**Bos taurus RLBP1, Retinaldehyde-binding protein 1 [P10123]**

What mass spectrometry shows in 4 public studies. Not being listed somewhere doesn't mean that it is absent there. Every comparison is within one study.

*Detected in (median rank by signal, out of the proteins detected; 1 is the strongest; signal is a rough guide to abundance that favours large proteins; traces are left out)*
• vitreous humor — rank 64 of 1200 (1 study)
• sperm — rank 1500 of 2500 (1 study)

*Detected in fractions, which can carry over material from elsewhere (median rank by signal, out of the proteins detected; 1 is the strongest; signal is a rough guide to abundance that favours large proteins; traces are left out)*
• vitreous humor, extracellular vesicles — rank 7 of 970 (1 study)
• rod outer segments, membranes — rank 43 of 2900 (1 study)
• retinal rod outer segment discs, soluble fraction — rank 35 of 140 (1 study)